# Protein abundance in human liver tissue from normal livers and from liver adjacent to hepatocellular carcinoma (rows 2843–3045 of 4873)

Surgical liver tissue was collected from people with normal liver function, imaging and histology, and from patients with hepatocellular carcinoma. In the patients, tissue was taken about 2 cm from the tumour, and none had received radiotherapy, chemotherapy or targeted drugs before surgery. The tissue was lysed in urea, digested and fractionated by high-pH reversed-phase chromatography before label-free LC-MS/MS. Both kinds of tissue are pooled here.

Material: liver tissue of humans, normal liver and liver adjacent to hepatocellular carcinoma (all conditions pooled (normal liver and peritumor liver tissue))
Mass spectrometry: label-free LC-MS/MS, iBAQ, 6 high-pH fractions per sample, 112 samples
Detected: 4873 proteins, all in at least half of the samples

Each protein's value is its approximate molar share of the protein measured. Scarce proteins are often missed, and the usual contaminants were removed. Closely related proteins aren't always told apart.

FXR1 RNA-binding protein FXR1 | 7.9 ppm, detected in 111 of 112
IPO9 Importin-9 | 7.9 ppm, detected in 111 of 112
CYP3A7 Cytochrome P450 3A7 | 7.9 ppm, detected in 74 of 112
CD40 Tumor necrosis factor receptor superfamily member 5 | 7.9 ppm, detected in 93 of 112
ALG14 UDP-N-acetylglucosamine transferase subunit ALG14 | 7.9 ppm, detected in 107 of 112
NCBP1 Nuclear cap-binding protein subunit 1 | 7.9 ppm
RAB33B Ras-related protein Rab-33B | 7.9 ppm, detected in 99 of 112
SLC26A1 Sulfate anion transporter 1 | 7.9 ppm, detected in 105 of 112
MAN2C1 Alpha-mannosidase 2C1 | 7.9 ppm
EMC2 ER membrane protein complex subunit 2 | 7.9 ppm, detected in 106 of 112
ABCB4 Phosphatidylcholine translocator ABCB4 | 7.8 ppm
ARL3 ADP-ribosylation factor-like protein 3 | 7.8 ppm, detected in 104 of 112
GZMK Granzyme K | 7.8 ppm, detected in 97 of 112
EIF2B2 Translation initiation factor eIF2B subunit beta | 7.8 ppm, detected in 107 of 112
ITIH3 Inter-alpha-trypsin inhibitor heavy chain H3 | 7.8 ppm, detected in 111 of 112
USE1 Vesicle transport protein USE1 | 7.8 ppm, detected in 109 of 112
FOXRED1 FAD-dependent oxidoreductase domain-containing protein 1 | 7.8 ppm, detected in 106 of 112
ALG9 Alpha-1,2-mannosyltransferase ALG9 | 7.7 ppm, detected in 111 of 112
METAP1 Methionine aminopeptidase 1 | 7.7 ppm, detected in 110 of 112
DNAJB1 DnaJ homolog subfamily B member 1 | 7.7 ppm, detected in 104 of 112
VWA1 von Willebrand factor A domain-containing protein 1 | 7.7 ppm, detected in 105 of 112
CIDEB Lipid transferase CIDEB | 7.7 ppm, detected in 99 of 112
CSDE1 Cold shock domain-containing protein E1 | 7.7 ppm
GCKR Glucokinase regulatory protein | 7.7 ppm, detected in 94 of 112
PPP2R5D Serine/threonine-protein phosphatase 2A 56 kDa regulatory subunit delta isoform | 7.7 ppm, detected in 110 of 112
TRMT10C tRNA methyltransferase 10 homolog C | 7.6 ppm, detected in 109 of 112
CYP2C18 Cytochrome P450 2C18 | 7.6 ppm, detected in 104 of 112
FUS RNA-binding protein FUS | 7.6 ppm, detected in 102 of 112
ERLEC1 Endoplasmic reticulum lectin 1 | 7.6 ppm, detected in 110 of 112
LZIC Protein LZIC | 7.6 ppm, detected in 91 of 112
MBLAC2 Acyl-coenzyme A thioesterase MBLAC2 | 7.6 ppm, detected in 109 of 112
PGM5 Phosphoglucomutase-like protein 5 | 7.6 ppm, detected in 110 of 112
DDO D-aspartate oxidase | 7.6 ppm, detected in 102 of 112
PALM2AKAP2 PALM2-AKAP2 fusion protein | 7.6 ppm, detected in 109 of 112
TMEM230 Transmembrane protein 230 | 7.5 ppm, detected in 81 of 112
VAC14 Protein VAC14 homolog | 7.5 ppm
SULT1A2 Sulfotransferase 1A2 | 7.5 ppm, detected in 104 of 112
SMC1A Structural maintenance of chromosomes protein 1A | 7.5 ppm, detected in 110 of 112
SLC35D1 Nucleotide sugar transporter SLC35D1 | 7.5 ppm, detected in 87 of 112
MRPL37 Large ribosomal subunit protein mL37 | 7.5 ppm, detected in 109 of 112
CORO7 Coronin-7 | 7.5 ppm, detected in 111 of 112
GBA1 Lysosomal acid glucosylceramidase | 7.5 ppm, detected in 105 of 112
SUMO1 Small ubiquitin-related modifier 1 | 7.5 ppm, detected in 87 of 112
ITGB3 Integrin beta-3 | 7.4 ppm, detected in 110 of 112
MMGT1 ER membrane protein complex subunit 5 | 7.4 ppm, detected in 80 of 112
MBOAT7 Membrane-bound acylglycerophosphatidylinositol O-acyltransferase MBOAT7 | 7.4 ppm, detected in 105 of 112
CCAR1 Cell division cycle and apoptosis regulator protein 1 | 7.4 ppm
PLRG1 Pleiotropic regulator 1 | 7.4 ppm, detected in 110 of 112
VPS28 Vacuolar protein sorting-associated protein 28 homolog | 7.4 ppm, detected in 105 of 112
IKBIP Inhibitor of nuclear factor kappa-B kinase-interacting protein | 7.4 ppm, detected in 103 of 112
FIBP Acidic fibroblast growth factor intracellular-binding protein | 7.4 ppm, detected in 106 of 112
NDUFAF3 NADH dehydrogenase [ubiquinone] 1 alpha subcomplex assembly factor 3 | 7.4 ppm, detected in 97 of 112
NEK9 Serine/threonine-protein kinase Nek9 | 7.4 ppm, detected in 109 of 112
ITCH E3 ubiquitin-protein ligase Itchy homolog | 7.3 ppm
CYP39A1 24-hydroxycholesterol 7-alpha-hydroxylase | 7.3 ppm, detected in 104 of 112
CPB2 Carboxypeptidase B2 | 7.3 ppm, detected in 110 of 112
CTSF Cathepsin F | 7.3 ppm, detected in 102 of 112
LAMB1 Laminin subunit beta-1 | 7.3 ppm, detected in 109 of 112
RAB22A Ras-related protein Rab-22A | 7.3 ppm, detected in 107 of 112
MGAT2 Alpha-1,6-mannosyl-glycoprotein 2-beta-N-acetylglucosaminyltransferase | 7.3 ppm, detected in 109 of 112
SRM Spermidine synthase | 7.3 ppm, detected in 103 of 112
PPP4C Serine/threonine-protein phosphatase 4 catalytic subunit | 7.3 ppm, detected in 110 of 112
PRPF38A Pre-mRNA-splicing factor 38A | 7.3 ppm, detected in 111 of 112
CLDND1 Claudin domain-containing protein 1 | 7.3 ppm, detected in 101 of 112
EIF1/EIF1B Eukaryotic translation initiation factor 1 | 7.2 ppm, detected in 72 of 112
NUDT16L1 Tudor-interacting repair regulator protein | 7.2 ppm, detected in 103 of 112
STUB1 E3 ubiquitin-protein ligase CHIP | 7.2 ppm, detected in 110 of 112
FBLN2 Fibulin-2 | 7.2 ppm, detected in 102 of 112
DEK Protein DEK | 7.2 ppm, detected in 109 of 112
AP3M1 AP-3 complex subunit mu-1 | 7.2 ppm
TSG101 Tumor susceptibility gene 101 protein | 7.2 ppm, detected in 108 of 112
GOLM2 Protein GOLM2 | 7.1 ppm, detected in 110 of 112
POLR2E DNA-directed RNA polymerases I, II, and III subunit RPABC1 | 7.1 ppm, detected in 110 of 112
NUP133 Nuclear pore complex protein Nup133 | 7.1 ppm, detected in 111 of 112
IFIT2 Interferon-induced protein with tetratricopeptide repeats 2 | 7.1 ppm, detected in 105 of 112
U2SURP U2 snRNP-associated SURP motif-containing protein | 7.1 ppm
BRK1 Protein BRICK1 | 7.1 ppm, detected in 86 of 112
CUTC Copper homeostasis protein cutC homolog | 7.1 ppm, detected in 103 of 112
CDC42BPB Serine/threonine-protein kinase MRCK beta | 7.1 ppm
LAMTOR3 Ragulator complex protein LAMTOR3 | 7.1 ppm, detected in 83 of 112
NDUFAF4 NADH dehydrogenase [ubiquinone] 1 alpha subcomplex assembly factor 4 | 7.1 ppm, detected in 107 of 112
GPT2 Alanine aminotransferase 2 | 7.1 ppm, detected in 104 of 112
PLIN2 Perilipin-2 | 7.1 ppm, detected in 97 of 112
LMF1 Lipase maturation factor 1 | 7.1 ppm, detected in 105 of 112
HK1 Hexokinase-1 | 7 ppm, detected in 110 of 112
SMC3 Structural maintenance of chromosomes protein 3 | 7 ppm
ATP1B3 Sodium/potassium-transporting ATPase subunit beta-3 | 7 ppm, detected in 102 of 112
STAM2 Signal transducing adapter molecule 2 | 7 ppm, detected in 107 of 112
SNX27 Sorting nexin-27 | 7 ppm, detected in 111 of 112
DENND10/DENND10P1 DENN domain-containing protein 10 | 7 ppm, detected in 109 of 112
NUDT2 Bis(5'-nucleosyl)-tetraphosphatase [asymmetrical] | 7 ppm, detected in 102 of 112
NRP1 Neuropilin-1 | 7 ppm, detected in 106 of 112
SIGLEC1 Sialoadhesin | 7 ppm, detected in 106 of 112
AGPAT1 1-acyl-sn-glycerol-3-phosphate acyltransferase alpha | 7 ppm, detected in 94 of 112
SEC16A Protein transport protein Sec16A | 7 ppm, detected in 110 of 112
NT5C2 Cytosolic purine 5'-nucleotidase | 7 ppm, detected in 110 of 112
SGCD Delta-sarcoglycan | 7 ppm, detected in 91 of 112
TXLNA Alpha-taxilin | 7 ppm, detected in 109 of 112
NUP37 Nucleoporin Nup37 | 7 ppm, detected in 110 of 112
ACOT4 Peroxisomal succinyl-coenzyme A thioesterase | 7 ppm, detected in 106 of 112
TTC1 Tetratricopeptide repeat protein 1 | 6.9 ppm, detected in 106 of 112
LLGL2 LLGL scribble cell polarity complex component 2 | 6.9 ppm
GNS N-acetylglucosamine-6-sulfatase | 6.9 ppm, detected in 111 of 112
PRG3 Proteoglycan 3 | 6.9 ppm, detected in 66 of 112
C8B Complement component C8 beta chain | 6.9 ppm, detected in 108 of 112
THRAP3 Thyroid hormone receptor-associated protein 3 | 6.9 ppm, detected in 111 of 112
SLC35F6 Solute carrier family 35 member F6 | 6.9 ppm, detected in 94 of 112
HPR Haptoglobin-related protein | 6.9 ppm, detected in 99 of 112
NFIC Nuclear factor 1 C-type | 6.9 ppm, detected in 109 of 112
GCK Hexokinase-4 | 6.9 ppm, detected in 93 of 112
STX5 Syntaxin-5 | 6.9 ppm, detected in 107 of 112
PAXX Protein PAXX | 6.9 ppm, detected in 99 of 112
DDX18 ATP-dependent RNA helicase DDX18 | 6.9 ppm, detected in 110 of 112
TJP1 Tight junction protein 1 | 6.8 ppm
CYP4A22 Cytochrome P450 4A22 | 6.8 ppm, detected in 100 of 112
FAM234A Protein FAM234A | 6.8 ppm, detected in 108 of 112
SF3B2 Splicing factor 3B subunit 2 | 6.8 ppm, detected in 111 of 112
EIF4B Eukaryotic translation initiation factor 4B | 6.8 ppm, detected in 107 of 112
MTM1 Myotubularin | 6.8 ppm, detected in 109 of 112
PAM16 Mitochondrial import inner membrane translocase subunit TIM16 | 6.8 ppm, detected in 79 of 112
TMEM47 Transmembrane protein 47 | 6.8 ppm, detected in 73 of 112
KANK2 KN motif and ankyrin repeat domain-containing protein 2 | 6.8 ppm, detected in 110 of 112
PDLIM7 PDZ and LIM domain protein 7 | 6.8 ppm, detected in 104 of 112
YIF1B Protein YIF1B | 6.8 ppm, detected in 93 of 112
NUP205 Nuclear pore complex protein Nup205 | 6.8 ppm
COL12A1 Collagen alpha-1(XII) chain | 6.8 ppm, detected in 111 of 112
LRRC57 Leucine-rich repeat-containing protein 57 | 6.8 ppm, detected in 99 of 112
ANP32B Acidic leucine-rich nuclear phosphoprotein 32 family member B | 6.7 ppm, detected in 88 of 112
LMO7 LIM domain only protein 7 | 6.7 ppm, detected in 110 of 112
INSR Insulin receptor | 6.7 ppm
STAB2 Stabilin-2 | 6.7 ppm
SLC29A1 Equilibrative nucleoside transporter 1 | 6.7 ppm, detected in 95 of 112
ALDH1A2 Retinal dehydrogenase 2 | 6.7 ppm, detected in 72 of 112
DSC2 Desmocollin-2 | 6.7 ppm, detected in 110 of 112
METTL26 Methyltransferase-like 26 | 6.7 ppm, detected in 98 of 112
PPP1CC Serine/threonine-protein phosphatase PP1-gamma catalytic subunit | 6.6 ppm, detected in 104 of 112
NUDT4 Diphosphoinositol polyphosphate phosphohydrolase 2 | 6.6 ppm, detected in 96 of 112
UNC45A Protein unc-45 homolog A | 6.6 ppm
RENBP N-acylglucosamine 2-epimerase | 6.6 ppm, detected in 110 of 112
RRAGA/RRAGB Ras-related GTP-binding protein A | 6.6 ppm, detected in 104 of 112
IPO7 Importin-7 | 6.6 ppm
EIF1AX Eukaryotic translation initiation factor 1A, X-chromosomal | 6.6 ppm, detected in 64 of 112
GOLGB1 Golgin subfamily B member 1 | 6.6 ppm
CLDN3 Claudin-3 | 6.6 ppm, detected in 74 of 112
PNPT1 Polyribonucleotide nucleotidyltransferase 1, mitochondrial | 6.6 ppm
SLC22A3 Solute carrier family 22 member 3 | 6.6 ppm, detected in 104 of 112
APH1A Gamma-secretase subunit APH-1A | 6.6 ppm, detected in 70 of 112
SMAP2 Stromal membrane-associated protein 2 | 6.6 ppm, detected in 110 of 112
LCN2 Neutrophil gelatinase-associated lipocalin | 6.6 ppm, detected in 81 of 112
C7 Complement component C7 | 6.5 ppm, detected in 109 of 112
ABLIM3 Actin-binding LIM protein 3 | 6.5 ppm
RBM47 RNA-binding protein 47 | 6.5 ppm
FXN Frataxin, mitochondrial | 6.5 ppm, detected in 97 of 112
TMEM53 Transmembrane protein 53 | 6.5 ppm, detected in 107 of 112
GYPA Glycophorin-A | 6.5 ppm, detected in 65 of 112
STX18 Syntaxin-18 | 6.5 ppm, detected in 110 of 112
SKIC2 Superkiller complex protein 2 | 6.5 ppm
NT5C 5'(3')-deoxyribonucleotidase, cytosolic type | 6.5 ppm, detected in 87 of 112
LRBA Lipopolysaccharide-responsive and beige-like anchor protein | 6.5 ppm
AFDN Afadin | 6.5 ppm, detected in 111 of 112
UFD1 Ubiquitin recognition factor in ER-associated degradation protein 1 | 6.5 ppm, detected in 106 of 112
CUL5 Cullin-5 | 6.5 ppm, detected in 110 of 112
HSP90AB2P Putative heat shock protein HSP 90-beta 2 | 6.5 ppm, detected in 87 of 112
CASP6 Caspase-6 | 6.5 ppm, detected in 105 of 112
ENDOD1 Endonuclease domain-containing 1 protein | 6.5 ppm, detected in 107 of 112
ANK1 Ankyrin-1 | 6.5 ppm, detected in 111 of 112
HIP1 Huntingtin-interacting protein 1 | 6.5 ppm, detected in 111 of 112
PSPC1 Paraspeckle component 1 | 6.4 ppm, detected in 102 of 112
HLA-F HLA class I histocompatibility antigen, alpha chain F | 6.4 ppm, detected in 106 of 112
DLG1 Disks large homolog 1 | 6.4 ppm
KCTD21 BTB/POZ domain-containing protein KCTD21 | 6.4 ppm, detected in 107 of 112
TMEM220 Transmembrane protein 220 | 6.4 ppm, detected in 71 of 112
PPP2R2A Serine/threonine-protein phosphatase 2A 55 kDa regulatory subunit B alpha isoform | 6.4 ppm, detected in 110 of 112
SLC25A44 Solute carrier family 25 member 44 | 6.4 ppm, detected in 101 of 112
MED4 Mediator of RNA polymerase II transcription subunit 4 | 6.4 ppm, detected in 66 of 112
CPM Carboxypeptidase M | 6.4 ppm, detected in 110 of 112
UBXN4 UBX domain-containing protein 4 | 6.4 ppm, detected in 103 of 112
NHLRC3 NHL repeat-containing protein 3 | 6.4 ppm, detected in 99 of 112
PSPH Phosphoserine phosphatase | 6.4 ppm, detected in 104 of 112
MPRIP Myosin phosphatase Rho-interacting protein | 6.4 ppm, detected in 111 of 112
HBG2 Hemoglobin subunit gamma-2 | 6.4 ppm, detected in 68 of 112
IGKV1D-12 Immunoglobulin kappa variable 1D-12 | 6.4 ppm, detected in 72 of 112
RPE Ribulose-phosphate 3-epimerase | 6.3 ppm, detected in 95 of 112
PURB Transcriptional regulator protein Pur-beta | 6.3 ppm, detected in 88 of 112
ACAD10 Acyl-CoA dehydrogenase family member 10 | 6.3 ppm, detected in 111 of 112
TOP1 DNA topoisomerase 1 | 6.3 ppm
MX1 Interferon-induced GTP-binding protein Mx1 | 6.3 ppm, detected in 101 of 112
TNS2 Tensin-2 | 6.3 ppm, detected in 110 of 112
PNN Pinin | 6.3 ppm
ELN Elastin | 6.3 ppm, detected in 80 of 112
HYI Putative hydroxypyruvate isomerase | 6.3 ppm, detected in 109 of 112
SRP19 Signal recognition particle 19 kDa protein | 6.3 ppm, detected in 71 of 112
RAD21 Double-strand-break repair protein rad21 homolog | 6.3 ppm, detected in 111 of 112
PRKG1 cGMP-dependent protein kinase 1 | 6.3 ppm, detected in 96 of 112
WASHC4 WASH complex subunit 4 | 6.3 ppm
FHIT Bis(5'-adenosyl)-triphosphatase | 6.3 ppm, detected in 101 of 112
HSPBP1 Hsp70-binding protein 1 | 6.3 ppm, detected in 110 of 112
C6 Complement component C6 | 6.3 ppm, detected in 109 of 112
G3BP2 Ras GTPase-activating protein-binding protein 2 | 6.3 ppm, detected in 105 of 112
TSTD1 Thiosulfate:glutathione sulfurtransferase | 6.2 ppm, detected in 72 of 112
ZC3HAV1 Zinc finger CCCH-type antiviral protein 1 | 6.2 ppm, detected in 110 of 112
SLC46A1 Proton-coupled folate transporter | 6.2 ppm, detected in 92 of 112
PPIL3 Peptidyl-prolyl cis-trans isomerase-like 3 | 6.2 ppm, detected in 97 of 112